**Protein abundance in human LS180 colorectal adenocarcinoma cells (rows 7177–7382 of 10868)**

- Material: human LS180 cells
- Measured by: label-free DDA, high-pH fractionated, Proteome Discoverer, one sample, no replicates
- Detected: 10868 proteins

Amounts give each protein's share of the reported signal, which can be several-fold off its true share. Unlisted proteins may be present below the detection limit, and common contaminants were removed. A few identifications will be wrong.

| rank | symbol | share (ppm) |
| --- | --- | --- |
| 7177 | LRRC75A | 4.3 |
| 7178 | SFT2D2 | 4.3 |
| 7179 | MMP24OS | 4.3 |
| 7180 | SPPL2B | 4.3 |
| 7181 | ZBTB17 | 4.3 |
| 7182 | KCTD10 | 4.3 |
| 7183 | BRF1 | 4.3 |
| 7184 | GEMIN7 | 4.3 |
| 7185 | UNC119 | 4.3 |
| 7186 | TBC1D30 | 4.3 |
| 7187 | TNS2 | 4.3 |
| 7188 | PPP3CC | 4.3 |
| 7189 | TNKS | 4.3 |
| 7190 | USP18 | 4.3 |
| 7191 | MFGE8 | 4.3 |
| 7192 | DOCK11 | 4.3 |
| 7193 | GGNBP2 | 4.3 |
| 7194 | STX2 | 4.3 |
| 7195 | EIF5A2 | 4.3 |
| 7196 | NEMP1 | 4.3 |
| 7197 | KLHL26 | 4.3 |
| 7198 | DHRS13 | 4.3 |
| 7199 | HPGD | 4.3 |
| 7200 | ELAC1 | 4.3 |
| 7201 | KLHL5 | 4.3 |
| 7202 | ZNF407 | 4.3 |
| 7203 | GPRIN3 | 4.3 |
| 7204 | SSNA1 | 4.3 |
| 7205 | HYAL2 | 4.3 |
| 7206 | CNKSR1 | 4.3 |
| 7207 | COL26A1 | 4.3 |
| 7208 | NSMCE1 | 4.3 |
| 7209 | RAD54L | 4.3 |
| 7210 | CAV1 | 4.3 |
| 7211 | SREBF1 | 4.3 |
| 7212 | ZBED3 | 4.3 |
| 7213 | NCAM1 | 4.2 |
| 7214 | MAP2K5 | 4.2 |
| 7215 | KIAA1549L | 4.2 |
| 7216 | CNN1 | 4.2 |
| 7217 | CDKN3 | 4.2 |
| 7218 | F3 | 4.2 |
| 7219 | XYLT2 | 4.2 |
| 7220 | GNB4 | 4.2 |
| 7221 | CDC42SE1 | 4.2 |
| 7222 | PLCL2 | 4.2 |
| 7223 | SEMA4B | 4.2 |
| 7224 | TGFBI | 4.2 |
| 7225 | SIK2 | 4.2 |
| 7226 | TGOLN2 | 4.2 |
| 7227 | SLC15A4 | 4.2 |
| 7228 | NRCAM | 4.2 |
| 7229 | ZHX1 | 4.2 |
| 7230 | RTEL1 | 4.2 |
| 7231 | SENP7 | 4.2 |
| 7232 | EEF1AKMT1 | 4.2 |
| 7233 | INO80E | 4.2 |
| 7234 | BNIP3L | 4.2 |
| 7235 | SYT7 | 4.2 |
| 7236 | BCL9 | 4.2 |
| 7237 | RNF13 | 4.2 |
| 7238 | DCUN1D4 | 4.2 |
| 7239 | DXO | 4.2 |
| 7240 | CHPF2 | 4.2 |
| 7241 | STK17B | 4.2 |
| 7242 | NR2C1 | 4.2 |
| 7243 | CDT1 | 4.2 |
| 7244 | DESI1 | 4.2 |
| 7245 | FAM185A | 4.2 |
| 7246 | CBARP | 4.2 |
| 7247 | TTPAL | 4.2 |
| 7248 | SPTB | 4.2 |
| 7249 | TAF12 | 4.2 |
| 7250 | SDHAF2 | 4.2 |
| 7251 | PROSER2 | 4.2 |
| 7252 | ZBTB14 | 4.2 |
| 7253 | C1orf52 | 4.2 |
| 7254 | BRI3 | 4.2 |
| 7255 | NDST1 | 4.2 |
| 7256 | MAGEA3 | 4.2 |
| 7257 | ZNF189 | 4.1 |
| 7258 | MAN2A2 | 4.1 |
| 7259 | KATNIP | 4.1 |
| 7260 | NFKBIE | 4.1 |
| 7261 | CYTH3 | 4.1 |
| 7262 | SNCG | 4.1 |
| 7263 | DENND4B | 4.1 |
| 7264 | GON4L | 4.1 |
| 7265 | POM121C | 4.1 |
| 7266 | HAGHL | 4.1 |
| 7267 | SEMA4C | 4.1 |
| 7268 | GRAMD4 | 4.1 |
| 7269 | BLTP1 | 4.1 |
| 7270 | AP5S1 | 4.1 |
| 7271 | DHRSX | 4.1 |
| 7272 | ERCC8 | 4.1 |
| 7273 | ZFYVE9 | 4.1 |
| 7274 | ZNF526 | 4.1 |
| 7275 | SOX13 | 4.1 |
| 7276 | GEMIN8 | 4.1 |
| 7277 | RBFA | 4.1 |
| 7278 | DTNB | 4.1 |
| 7279 | SETMAR | 4.1 |
| 7280 | IMUP | 4.1 |
| 7281 | MAOB | 4.1 |
| 7282 | LRR1 | 4.1 |
| 7283 | CYP4F11 | 4.1 |
| 7284 | FAM241A | 4.1 |
| 7285 | ARL6 | 4 |
| 7286 | TOR2A | 4 |
| 7287 | ABHD5 | 4 |
| 7288 | CLASRP | 4 |
| 7289 | SPON1 | 4 |
| 7290 | CNST | 4 |
| 7291 | FAHD2A | 4 |
| 7292 | PLP1 | 4 |
| 7293 | SGO2 | 4 |
| 7294 | TXNDC11 | 4 |
| 7295 | TSPAN1 | 4 |
| 7296 | ERICH1 | 4 |
| 7297 | USF1 | 4 |
| 7298 | SNAPC3 | 4 |
| 7299 | RNF7 | 4 |
| 7300 | ADAT2 | 4 |
| 7301 | FGGY | 4 |
| 7302 | FANCB | 4 |
| 7303 | GSTM4 | 4 |
| 7304 | KPTN | 4 |
| 7305 | ADPRM | 4 |
| 7306 | MTRF1 | 4 |
| 7307 | GLCCI1 | 4 |
| 7308 | LZTS2 | 4 |
| 7309 | STRADA | 4 |
| 7310 | SMDT1 | 4 |
| 7311 | UVRAG | 4 |
| 7312 | LARP1B | 4 |
| 7313 | GAS2L3 | 4 |
| 7314 | GPSM2 | 4 |
| 7315 | SKA2 | 4 |
| 7316 | TENT4A | 4 |
| 7317 | NOXO1 | 4 |
| 7318 | NR2F2 | 4 |
| 7319 | ZNF114 | 4 |
| 7320 | MTRF1L | 4 |
| 7321 | NGRN | 4 |
| 7322 | YOD1 | 4 |
| 7323 | FBXW11 | 4 |
| 7324 | JRKL | 4 |
| 7325 | DNMT3B | 4 |
| 7326 | UBE2D2 | 4 |
| 7327 | DYSF | 4 |
| 7328 | COX19 | 4 |
| 7329 | B3GALT6 | 3.9 |
| 7330 | CENPS | 3.9 |
| 7331 | C4orf33 | 3.9 |
| 7332 | ARID3B | 3.9 |
| 7333 | ZC3H8 | 3.9 |
| 7334 | ZNF324 | 3.9 |
| 7335 | MRGBP | 3.9 |
| 7336 | MPND | 3.9 |
| 7337 | CCDC14 | 3.9 |
| 7338 | CLK4 | 3.9 |
| 7339 | HMBOX1 | 3.9 |
| 7340 | CLK1 | 3.9 |
| 7341 | PTK6 | 3.9 |
| 7342 | HACE1 | 3.9 |
| 7343 | SH3RF1 | 3.9 |
| 7344 | N4BP2 | 3.9 |
| 7345 | RIN3 | 3.9 |
| 7346 | ACSS3 | 3.9 |
| 7347 | BRCA2 | 3.9 |
| 7348 | ORMDL2 | 3.9 |
| 7349 | TEAD3 | 3.9 |
| 7350 | MANSC1 | 3.9 |
| 7351 | N4BP2L2 | 3.9 |
| 7352 | ANKIB1 | 3.9 |
| 7353 | AP5M1 | 3.9 |
| 7354 | SKA3 | 3.9 |
| 7355 | CEP95 | 3.9 |
| 7356 | GET1 | 3.9 |
| 7357 | LIN52 | 3.9 |
| 7358 | ZNF385A | 3.9 |
| 7359 | ZNF616 | 3.9 |
| 7360 | COL2A1 | 3.9 |
| 7361 | SLC34A2 | 3.9 |
| 7362 | TNFRSF10A | 3.9 |
| 7363 | AMZ2 | 3.9 |
| 7364 | SLC25A46 | 3.9 |
| 7365 | TMEM183A | 3.9 |
| 7366 | FBRS | 3.9 |
| 7367 | KXD1 | 3.9 |
| 7368 | SH3TC1 | 3.9 |
| 7369 | TDG | 3.8 |
| 7370 | MLX | 3.8 |
| 7371 | OTUD5 | 3.8 |
| 7372 | GMPR | 3.8 |
| 7373 | CNNM2 | 3.8 |
| 7374 | BTBD9 | 3.8 |
| 7375 | PLXNA3 | 3.8 |
| 7376 | PCLAF | 3.8 |
| 7377 | MCEE | 3.8 |
| 7378 | RPAIN | 3.8 |
| 7379 | PACC1 | 3.8 |
| 7380 | SAMD9 | 3.8 |
| 7381 | FUT11 | 3.8 |
| 7382 | SNRNP48 | 3.8 |